== vma-2 V-type proton ATPase subunit B in Neurospora crassa ==

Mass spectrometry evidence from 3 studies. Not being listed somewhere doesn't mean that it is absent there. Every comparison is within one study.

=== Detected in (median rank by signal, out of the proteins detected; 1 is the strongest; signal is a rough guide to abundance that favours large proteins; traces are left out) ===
  mycelium: #170 of 3600 (1 study)
  conidia: #170 of 3600 (1 study)
  cultured cells: #280 of 3200 (2 studies, 210 to 340)